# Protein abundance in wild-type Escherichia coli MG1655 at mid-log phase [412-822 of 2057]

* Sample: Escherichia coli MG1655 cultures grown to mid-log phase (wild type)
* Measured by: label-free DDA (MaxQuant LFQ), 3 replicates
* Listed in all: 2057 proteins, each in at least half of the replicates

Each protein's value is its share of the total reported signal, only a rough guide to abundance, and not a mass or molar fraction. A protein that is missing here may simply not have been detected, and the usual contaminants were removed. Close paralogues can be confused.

msbA (ATP-dependent lipid A-core flippase): 0.034%; kbl (2-amino-3-ketobutyrate coenzyme A ligase): 0.034%; ligA (DNA ligase): 0.034%; gshB (Glutathione synthetase): 0.034%; grxC (Glutaredoxin 3): 0.033%; udk (Uridine kinase): 0.033%; borD (Prophage lipoprotein Bor homolog): 0.033%; rlmI (Ribosomal RNA large subunit methyltransferase I): 0.033%; trmA (tRNA/tmRNA (uracil-C(5))-methyltransferase): 0.033%; fbp (Fructose-1,6-bisphosphatase class 1): 0.032%; glpK (Glycerol kinase): 0.032%; dcrB (Inner membrane lipoprotein DcrB): 0.032%; yejK (Nucleoid-associated protein YejK): 0.032%; udp (Uridine phosphorylase): 0.032%; artI (Putative ABC transporter arginine-binding protein 2): 0.032%; secY (Protein translocase subunit SecY): 0.032%; hupB (DNA-binding protein HU-beta): 0.031%; raiA (Ribosome-associated inhibitor A): 0.031%; rfbD (dTDP-4-dehydrorhamnose reductase): 0.031%; menB (1,4-dihydroxy-2-naphthoyl-CoA synthase): 0.031%; gsk (Guanosine-inosine kinase): 0.031%; uup (ATP-binding protein Uup): 0.031%; truB (tRNA pseudouridine synthase B): 0.031%; serC (Phosphoserine aminotransferase): 0.031%; fadL (Long-chain fatty acid transport protein): 0.031%.
rpiA (Ribose-5-phosphate isomerase A): 0.031%; yceD (Large ribosomal RNA subunit accumulation protein YceD): 0.031%; tolB (Tol-Pal system protein TolB): 0.03%; yajG (Uncharacterized lipoprotein YajG): 0.03%; manA (Mannose-6-phosphate isomerase): 0.03%; ssb (Single-stranded DNA-binding protein): 0.03%; pyrH (Uridylate kinase): 0.03%; bamD (Outer membrane protein assembly factor BamD): 0.03%; panB (3-methyl-2-oxobutanoate hydroxymethyltransferase): 0.03%; hemB (Delta-aminolevulinic acid dehydratase): 0.03%; prc (Tail-specific protease): 0.03%; mutS (DNA mismatch repair protein MutS): 0.03%; lptB (Lipopolysaccharide export system ATP-binding protein LptB): 0.03%; yggX (Probable Fe(2+)-trafficking protein): 0.03%; rlmN (Dual-specificity RNA methyltransferase RlmN): 0.03%; gpt (Xanthine-guanine phosphoribosyltransferase): 0.03%; oppF (Oligopeptide transport ATP-binding protein OppF): 0.029%; btuB (Vitamin B12 transporter BtuB): 0.029%; rluB (Ribosomal large subunit pseudouridine synthase B): 0.029%; fnr (Fumarate and nitrate reduction regulatory protein): 0.029%; osmY (Osmotically-inducible protein Y): 0.029%; xthA (Exodeoxyribonuclease III): 0.029%; metJ (Met repressor): 0.029%; yiaF (Uncharacterized protein YiaF): 0.029%; seqA (Negative modulator of initiation of replication): 0.029%.
dnaN (Beta sliding clamp): 0.029%; cspG (Cold shock-like protein CspG): 0.029%; ubiG (Ubiquinone biosynthesis O-methyltransferase): 0.029%; iscR (HTH-type transcriptional regulator IscR): 0.029%; yiaD (Probable lipoprotein YiaD): 0.029%; engB (Probable GTP-binding protein EngB): 0.029%; fecB (Fe(3+) dicitrate-binding periplasmic protein FecB): 0.028%; carA (Carbamoyl phosphate synthase small chain): 0.028%; bfr (Bacterioferritin): 0.027%; folC (Dihydrofolate synthase/folylpolyglutamate synthase): 0.027%; ompR (DNA-binding dual transcriptional regulator OmpR): 0.027%; ybeD (UPF0250 protein YbeD): 0.027%; cmk (Cytidylate kinase): 0.027%; sdaA (L-serine dehydratase 1): 0.027%; purR (HTH-type transcriptional repressor PurR): 0.027%; uspA (Universal stress protein A): 0.027%; dusA (tRNA-dihydrouridine(20/20a) synthase): 0.026%; yheS (Probable ATP-binding protein YheS): 0.026%; pssA (CDP-diacylglycerol--serine O-phosphatidyltransferase PssA): 0.026%; lrp (Leucine-responsive regulatory protein): 0.026%; kbp (Potassium binding protein Kbp): 0.026%; rnr (Ribonuclease R): 0.026%; pgl (6-phosphogluconolactonase): 0.026%; yggE (Uncharacterized protein YggE): 0.026%; yeaD (Putative glucose-6-phosphate 1-epimerase): 0.026%.
ribB (3,4-dihydroxy-2-butanone 4-phosphate synthase): 0.026%; ygfB (UPF0149 protein YgfB): 0.026%; glpQ (Glycerophosphodiester phosphodiesterase, periplasmic): 0.026%; yfbU (UPF0304 protein YfbU): 0.025%; yajC (Sec translocon accessory complex subunit YajC): 0.025%; aspA (Aspartate ammonia-lyase): 0.025%; kdsB (3-deoxy-manno-octulosonate cytidylyltransferase): 0.025%; sdhB (Succinate dehydrogenase iron-sulfur subunit): 0.025%; ldhA (D-lactate dehydrogenase): 0.025%; hchA (Protein/nucleic acid deglycase 1): 0.025%; aroG (Phospho-2-dehydro-3-deoxyheptonate aldolase, Phe-sensitive): 0.025%; cnoX (Chaperedoxin): 0.025%; ybhC (Putative acyl-CoA thioester hydrolase YbhC): 0.024%; fdhE (Protein FdhE): 0.024%; mtnN (5'-methylthioadenosine/S-adenosylhomocysteine nucleosidase): 0.024%; pyrF (Orotidine 5'-phosphate decarboxylase): 0.024%; rhlE (ATP-dependent RNA helicase RhlE): 0.024%; parE (DNA topoisomerase 4 subunit B): 0.024%; corC (Magnesium and cobalt efflux protein CorC): 0.024%; yicC (Endoribonuclease YicC): 0.024%; ihfB (Integration host factor subunit beta): 0.024%; wrbA (NAD(P)H dehydrogenase (quinone)): 0.024%; gatY (D-tagatose-1,6-bisphosphate aldolase subunit GatY): 0.024%; uspG (Universal stress protein UP12): 0.024%; pyrB (Aspartate carbamoyltransferase catalytic subunit): 0.024%.
pyrC (Dihydroorotase): 0.024%; fre (NAD(P)H-flavin reductase): 0.024%; phoP (Transcriptional regulatory protein PhoP): 0.024%; mnmE (tRNA modification GTPase MnmE): 0.024%; yahK (Aldehyde reductase YahK): 0.024%; ycfP (UPF0227 protein YcfP): 0.024%; uvrA (UvrABC system protein A): 0.024%; hdeA (Acid stress chaperone HdeA): 0.023%; proB (Glutamate 5-kinase): 0.023%; pcnB (Poly(A) polymerase I): 0.023%; pspA (Phage shock protein A): 0.023%; tdcE (PFL-like enzyme TdcE): 0.023%; mfd (Transcription-repair-coupling factor): 0.023%; manX (PTS system mannose-specific EIIAB component): 0.023%; rdgC (Recombination-associated protein RdgC): 0.023%; rsuA (Ribosomal small subunit pseudouridine synthase A): 0.023%; ydfG (NADP-dependent 3-hydroxy acid dehydrogenase YdfG): 0.023%; epmA (Elongation factor P--(R)-beta-lysine ligase): 0.023%; ygaP (Thiosulfate sulfurtransferase YgaP): 0.022%; cdd (Cytidine deaminase): 0.022%; thyA (Thymidylate synthase): 0.022%; murC (UDP-N-acetylmuramate--L-alanine ligase): 0.022%; murE (UDP-N-acetylmuramoyl-L-alanyl-D-glutamate--2,6-diaminopimelate ligase): 0.022%; wbbK (Putative glycosyltransferase WbbK): 0.022%; acs (Acetyl-coenzyme A synthetase): 0.022%.
secF (Protein translocase subunit SecF): 0.022%; ppiA (Peptidyl-prolyl cis-trans isomerase A): 0.022%; lpoA (Penicillin-binding protein activator LpoA): 0.022%; yqhD (NADPH-dependent aldehyde reductase YqhD): 0.022%; bamB (Outer membrane protein assembly factor BamB): 0.022%; gshA (Glutamate--cysteine ligase): 0.022%; corA (Magnesium transport protein CorA): 0.022%; darP (Dual-action ribosomal maturation protein DarP): 0.022%; ribC (Riboflavin synthase): 0.022%; damX (Cell division protein DamX): 0.021%; ghrB (Glyoxylate/hydroxypyruvate reductase B): 0.021%; mlaD (Intermembrane phospholipid transport system binding protein MlaD): 0.021%; gmk (Guanylate kinase): 0.021%; yhjJ (Protein YhjJ): 0.021%; mlaC (Intermembrane phospholipid transport system binding protein MlaC): 0.021%; elbB (Glyoxalase ElbB): 0.021%; ftsA (Cell division protein FtsA): 0.021%; rluD (Ribosomal large subunit pseudouridine synthase D): 0.021%; wecE (dTDP-4-amino-4,6-dideoxygalactose transaminase): 0.021%; kdgR (HTH-type transcriptional regulator KdgR): 0.021%; tktB (Transketolase 2): 0.021%; rodZ (Cytoskeleton protein RodZ): 0.021%; metN (Methionine import ATP-binding protein MetN): 0.021%; eco (Ecotin): 0.021%; znuA (High-affinity zinc uptake system protein ZnuA): 0.021%.
hrpA (ATP-dependent RNA helicase HrpA): 0.021%; ycaR (UPF0434 protein YcaR): 0.021%; yfeX (Dye-decolorizing peroxidase YfeX): 0.021%; deoC (Deoxyribose-phosphate aldolase): 0.021%; rluC (Ribosomal large subunit pseudouridine synthase C): 0.02%; acnA (Aconitate hydratase A): 0.02%; prmA (Ribosomal protein L11 methyltransferase): 0.02%; gabT (4-aminobutyrate aminotransferase GabT): 0.02%; wecC (UDP-N-acetyl-D-mannosamine dehydrogenase): 0.02%; yihI (Der GTPase-activating protein YihI): 0.02%; erpA (Iron-sulfur cluster insertion protein ErpA): 0.02%; rsmB (Ribosomal RNA small subunit methyltransferase B): 0.02%; osmC (Peroxiredoxin OsmC): 0.02%; cpoB (Cell division coordinator CpoB): 0.019%; ydgH (Protein YdgH): 0.019%; yeiP (Elongation factor P-like protein): 0.019%; aceB (Malate synthase A): 0.019%; pyrD (Dihydroorotate dehydrogenase (quinone)): 0.019%; murD (UDP-N-acetylmuramoylalanine--D-glutamate ligase): 0.019%; sohB (Probable protease SohB): 0.019%; clpA (ATP-dependent Clp protease ATP-binding subunit ClpA): 0.019%; hemX (Protein HemX): 0.019%; dxs (1-deoxy-D-xylulose-5-phosphate synthase): 0.019%; sthA (Soluble pyridine nucleotide transhydrogenase): 0.019%; rpe (Ribulose-phosphate 3-epimerase): 0.018%.
yedD (Uncharacterized lipoprotein YedD): 0.018%; tldD (Metalloprotease TldD): 0.018%; ycbZ (Putative Lon protease homolog): 0.018%; truD (tRNA pseudouridine synthase D): 0.018%; folD (Bifunctional protein FolD): 0.018%; dkgA (Methylglyoxal reductase DkgA): 0.018%; pyrI (Aspartate carbamoyltransferase regulatory chain): 0.018%; folE (GTP cyclohydrolase 1): 0.018%; rlmG (Ribosomal RNA large subunit methyltransferase G): 0.018%; trhO (tRNA uridine(34) hydroxylase): 0.018%; nagD (Ribonucleotide monophosphatase NagD): 0.018%; folP (Dihydropteroate synthase): 0.018%; ycdY (Chaperone protein YcdY): 0.018%; mtlA (PTS system mannitol-specific EIICBA component): 0.018%; tyrB (Aromatic-amino-acid aminotransferase): 0.018%; metL (Bifunctional aspartokinase/homoserine dehydrogenase 2): 0.018%; fruK (1-phosphofructokinase): 0.018%; pitA (Low-affinity inorganic phosphate transporter PitA): 0.018%; usg (USG-1 protein): 0.018%; maeB (NADP-dependent malic enzyme): 0.018%; ybaY (Uncharacterized lipoprotein YbaY): 0.018%; rsmH (Ribosomal RNA small subunit methyltransferase H): 0.018%; gstA (Glutathione S-transferase GstA): 0.017%; ubiD (3-octaprenyl-4-hydroxybenzoate carboxy-lyase): 0.017%; yfcE (Phosphodiesterase YfcE): 0.017%.
gcd (Quinoprotein glucose dehydrogenase): 0.017%; lexA (LexA repressor): 0.017%; oppB (Oligopeptide transport system permease protein OppB): 0.017%; sdaC (Serine transporter SdaC): 0.017%; cpxR (Transcriptional regulatory protein CpxR): 0.017%; mtlD (Mannitol-1-phosphate 5-dehydrogenase): 0.017%; atpB (ATP synthase subunit a): 0.017%; pfkB (ATP-dependent 6-phosphofructokinase isozyme 2): 0.017%; ybjP (Uncharacterized lipoprotein YbjP): 0.017%; gnsA (Protein GnsA): 0.017%; cmoB (tRNA U34 carboxymethyltransferase): 0.017%; coaBC (Coenzyme A biosynthesis bifunctional protein CoaBC): 0.016%; cmoA (Carboxy-S-adenosyl-L-methionine synthase): 0.016%; rfbC (dTDP-4-dehydrorhamnose 3,5-epimerase): 0.016%; dppA (Dipeptide-binding protein): 0.016%; dcp (Dipeptidyl carboxypeptidase): 0.016%; glcB (Malate synthase G): 0.016%; orn (Oligoribonuclease): 0.016%; iscA (Iron-binding protein IscA): 0.016%; mdaB (NADPH:quinone oxidoreductase MdaB): 0.016%; tyrR (HTH-type transcriptional regulatory protein TyrR): 0.016%; mlaA (Intermembrane phospholipid transport system lipoprotein MlaA): 0.016%; wecB (UDP-N-acetylglucosamine 2-epimerase): 0.016%; yeaG (Serine/threonine kinase YeaG): 0.016%; rffG (dTDP-glucose 4,6-dehydratase 2): 0.016%.
ycfH (Uncharacterized metal-dependent hydrolase YcfH): 0.016%; yncE (Uncharacterized protein YncE): 0.016%; gntR (HTH-type transcriptional regulator GntR): 0.016%; zipA (Cell division protein ZipA): 0.016%; codA (Cytosine deaminase): 0.016%; mglB (D-galactose/methyl-galactoside binding periplasmic protein MglB): 0.016%; moeA (Molybdopterin molybdenumtransferase): 0.016%; queF (NADPH-dependent 7-cyano-7-deazaguanine reductase): 0.016%; wzzE (ECA polysaccharide chain length modulation protein): 0.016%; gcvP (Glycine dehydrogenase (decarboxylating)): 0.016%; mukE (Chromosome partition protein MukE): 0.016%; glk (Glucokinase): 0.015%; queA (S-adenosylmethionine:tRNA ribosyltransferase-isomerase): 0.015%; mdoH (Glucans biosynthesis glucosyltransferase H): 0.015%; mltA (Membrane-bound lytic murein transglycosylase A): 0.015%; ddlB (D-alanine--D-alanine ligase B): 0.015%; pstS (Phosphate-binding protein PstS): 0.015%; queD (6-carboxy-5,6,7,8-tetrahydropterin synthase): 0.015%; ygiC (Putative acid--amine ligase YgiC): 0.015%; pth (Peptidyl-tRNA hydrolase): 0.015%; rplW (Large ribosomal subunit protein uL23): 0.015%; queE (7-carboxy-7-deazaguanine synthase): 0.015%; ylaC (Inner membrane protein YlaC): 0.015%; yfgM (Ancillary SecYEG translocon subunit): 0.015%; ycaC (Probable hydrolase YcaC): 0.015%.
rsmA (Ribosomal RNA small subunit methyltransferase A): 0.015%; yqgE (UPF0301 protein YqgE): 0.015%; ispB (Octaprenyl diphosphate synthase): 0.015%; prmB (Ribosomal protein uL3 glutamine methyltransferase): 0.015%; ybgI (GTP cyclohydrolase 1 type 2 homolog): 0.015%; glpD (Aerobic glycerol-3-phosphate dehydrogenase): 0.015%; rdgB (dITP/XTP pyrophosphatase): 0.015%; pncB (Nicotinate phosphoribosyltransferase): 0.015%; mioC (Protein MioC): 0.015%; fruA (PTS system fructose-specific EIIB'BC component): 0.015%; msrB (Peptide methionine sulfoxide reductase MsrB): 0.015%; rlmM (Ribosomal RNA large subunit methyltransferase M): 0.015%; frmB (S-formylglutathione hydrolase FrmB): 0.015%; dut (Deoxyuridine 5'-triphosphate nucleotidohydrolase): 0.015%; mrcA (Penicillin-binding protein 1A): 0.015%; pdxY (Pyridoxal kinase PdxY): 0.014%; purC (Phosphoribosylaminoimidazole-succinocarboxamide synthase): 0.014%; rlmJ (Ribosomal RNA large subunit methyltransferase J): 0.014%; yegD (Uncharacterized chaperone protein YegD): 0.014%; dnaA (Chromosomal replication initiator protein DnaA): 0.014%; uvrD (DNA helicase II): 0.014%; proP (Proline/betaine transporter): 0.014%; grxB (Glutaredoxin 2): 0.014%; rph (Truncated inactive ribonuclease PH): 0.014%; oxyR (DNA-binding transcriptional dual regulator OxyR): 0.014%.
mukF (Chromosome partition protein MukF): 0.014%; exbB (Biopolymer transport protein ExbB): 0.014%; folX (Dihydroneopterin triphosphate 2'-epimerase): 0.014%; aroB (3-dehydroquinate synthase): 0.014%; zapA (Cell division protein ZapA): 0.014%; pepP (Xaa-Pro aminopeptidase): 0.014%; ihfA (Integration host factor subunit alpha): 0.014%; yecJ (Uncharacterized protein YecJ): 0.014%; ybhA (Pyridoxal phosphate phosphatase YbhA): 0.014%; cydD (Glutathione/L-cysteine transport system ATP-binding/permease protein CydD): 0.014%; yhbY (RNA-binding protein YhbY): 0.014%; yjaG (Uncharacterized protein YjaG): 0.014%; purH (Bifunctional purine biosynthesis protein PurH): 0.014%; tsaD (tRNA N6-adenosine threonylcarbamoyltransferase): 0.014%; fumA (Fumarate hydratase class I, aerobic): 0.014%; yihD (Protein YihD): 0.013%; ispF (2-C-methyl-D-erythritol 2,4-cyclodiphosphate synthase): 0.013%; panC (Pantothenate synthetase): 0.013%; gpsA (Glycerol-3-phosphate dehydrogenase [NAD(P)+]): 0.013%; uxuA (Mannonate dehydratase): 0.013%; ygiN (Probable quinol monooxygenase YgiN): 0.013%; rcsF (Outer membrane lipoprotein RcsF): 0.013%; galE (UDP-glucose 4-epimerase): 0.013%; htpX (Protease HtpX): 0.013%; hisJ (Histidine-binding periplasmic protein): 0.013%.
ybeL (Uncharacterized protein YbeL): 0.013%; secG (Protein-export membrane protein SecG): 0.013%; yciN (Protein YciN): 0.013%; kdsC (3-deoxy-D-manno-octulosonate 8-phosphate phosphatase KdsC): 0.013%; ribF (Bifunctional riboflavin kinase/FMN adenylyltransferase): 0.013%; mlaF (Intermembrane phospholipid transport system ATP-binding protein MlaF): 0.013%; lpxD (UDP-3-O-(3-hydroxymyristoyl)glucosamine N-acyltransferase): 0.013%; frsA (Esterase FrsA): 0.013%; hemC (Porphobilinogen deaminase): 0.013%; dolP (Outer membrane lipoprotein DolP): 0.013%; rapZ (RNase adapter protein RapZ): 0.013%; nuoB (NADH-quinone oxidoreductase subunit B): 0.013%; ybcJ (Putative RNA-binding protein YbcJ): 0.013%; mscK (Mechanosensitive channel MscK): 0.013%; argG (Argininosuccinate synthase): 0.013%; tsaE (tRNA threonylcarbamoyladenosine biosynthesis protein TsaE): 0.013%; yciO (Uncharacterized protein YciO): 0.013%; ydcL (Uncharacterized lipoprotein YdcL): 0.013%; ybaB (Nucleoid-associated protein YbaB): 0.013%; rsgA (Small ribosomal subunit biogenesis GTPase RsgA): 0.013%; putA (Bifunctional protein PutA): 0.012%; lpxA (Acyl-[acyl-carrier-protein]--UDP-N-acetylglucosamine O-acyltransferase): 0.012%; cysQ (3'(2'),5'-bisphosphate nucleotidase CysQ): 0.012%; ydhR (Putative monooxygenase YdhR): 0.012%; solA (N-methyl-L-tryptophan oxidase): 0.012%.
waaF (Lipopolysaccharide heptosyltransferase 2): 0.012%; ydjA (Putative NAD(P)H nitroreductase YdjA): 0.012%; kdsD (Arabinose 5-phosphate isomerase KdsD): 0.012%; malT (HTH-type transcriptional regulator MalT): 0.012%; ybjX (Uncharacterized protein YbjX): 0.012%; yggS (Pyridoxal phosphate homeostasis protein): 0.012%; nagA (N-acetylglucosamine-6-phosphate deacetylase): 0.012%; sppA (Protease 4): 0.012%; yibL (Uncharacterized protein YibL): 0.012%; guaC (GMP reductase): 0.012%; galM (Aldose 1-epimerase): 0.012%; iscX (Protein IscX): 0.012%; rcsB (Transcriptional regulatory protein RcsB): 0.012%; tcyJ (L-cystine-binding protein TcyJ): 0.012%; mrcB (Penicillin-binding protein 1B): 0.012%; pdxH (Pyridoxine/pyridoxamine 5'-phosphate oxidase): 0.012%; plaP (Low-affinity putrescine importer PlaP): 0.012%; mreC (Cell shape-determining protein MreC): 0.012%; hscB (Co-chaperone protein HscB): 0.012%; ybfF (Esterase YbfF): 0.012%; smpB (SsrA-binding protein): 0.012%; yaaA (DNA-binding and peroxide stress resistance protein YaaA): 0.012%; dapB (4-hydroxy-tetrahydrodipicolinate reductase): 0.012%; yqjD (Uncharacterized protein YqjD): 0.012%; era (GTPase Era): 0.012%.
proW (Glycine betaine/proline betaine transport system permease protein ProW): 0.012%; deoA (Thymidine phosphorylase): 0.012%; yidA (Sugar phosphatase YidA): 0.012%; sseA (3-mercaptopyruvate sulfurtransferase): 0.012%; pstB (Phosphate import ATP-binding protein PstB): 0.012%; yeeN (Probable transcriptional regulatory protein YeeN): 0.011%; nrdR (Transcriptional repressor NrdR): 0.011%; hxpB (Hexitol phosphatase B): 0.011%; dnaE (DNA polymerase III subunit alpha): 0.011%; crl (Sigma factor-binding protein Crl): 0.011%; pdhR (Pyruvate dehydrogenase complex repressor): 0.011%; ppsA (Phosphoenolpyruvate synthase): 0.011%; speG (Spermidine N(1)-acetyltransferase): 0.011%; minE (Cell division topological specificity factor): 0.011%; rsmG (Ribosomal RNA small subunit methyltransferase G): 0.011%; murB (UDP-N-acetylenolpyruvoylglucosamine reductase): 0.011%; yciA (Acyl-CoA thioester hydrolase YciA): 0.011%; trmD (tRNA (guanine-N(1)-)-methyltransferase): 0.011%; eptC (Phosphoethanolamine transferase EptC): 0.011%; rnpA (Ribonuclease P protein component): 0.011%; rraB (Regulator of ribonuclease activity B): 0.011%; bglX (Periplasmic beta-glucosidase): 0.011%; fumC (Fumarate hydratase class II): 0.011%; recJ (Single-stranded-DNA-specific exonuclease RecJ): 0.011%; emrA (Multidrug export protein EmrA): 0.011%.
gnsB (Protein GnsB): 0.011%; alaA (Glutamate-pyruvate aminotransferase AlaA): 0.011%; relA (GTP pyrophosphokinase): 0.011%; ybiB (Uncharacterized protein YbiB): 0.011%; nuoE (NADH-quinone oxidoreductase subunit E): 0.011%; ispH (4-hydroxy-3-methylbut-2-enyl diphosphate reductase): 0.011%; murG (UDP-N-acetylglucosamine--N-acetylmuramyl-(pentapeptide) pyrophosphoryl-undecaprenol N-acetylglucosamine transferase): 0.011%; pntB (NAD(P) transhydrogenase subunit beta): 0.011%; rlmH (Ribosomal RNA large subunit methyltransferase H): 0.011%; proC (Pyrroline-5-carboxylate reductase): 0.011%; dapE (Succinyl-diaminopimelate desuccinylase): 0.011%; grcA (Autonomous glycyl radical cofactor): 0.011%; tusA (Sulfur carrier protein TusA): 0.011%; feoB (Fe(2+) transporter FeoB): 0.01%; efeO (Iron uptake system component EfeO): 0.01%; astC (Succinylornithine transaminase): 0.01%; dhaM (PEP-dependent dihydroxyacetone kinase, phosphoryl donor subunit DhaM): 0.01%; nuoI (NADH-quinone oxidoreductase subunit I): 0.01%; dnaB (Replicative DNA helicase DnaB): 0.01%; hsdS (Type I restriction enzyme EcoKI specificity subunit): 0.01%; xseB (Exodeoxyribonuclease 7 small subunit): 0.01%; fbaB (Fructose-bisphosphate aldolase class 1): 0.01%; tmk (Thymidylate kinase): 0.01%; ptsN (Nitrogen regulatory protein): 0.01%; hflX (GTPase HflX): 0.01%.
hslV (ATP-dependent protease subunit HslV): 0.01%; tesB (Acyl-CoA thioesterase 2): 0.01%; gabD (Succinate-semialdehyde dehydrogenase [NADP(+)] GabD): 0.01%; tcyP (L-cystine transporter TcyP): 0.0099%; fldB (Flavodoxin 2): 0.0099%; yggL (Uncharacterized protein YggL): 0.0099%; ispA (Farnesyl diphosphate synthase): 0.0099%; gpmB (Probable phosphoglycerate mutase GpmB): 0.0099%; mog (Molybdopterin adenylyltransferase): 0.0099%; gloC (Hydroxyacylglutathione hydrolase GloC): 0.0098%; nanA (N-acetylneuraminate lyase): 0.0098%.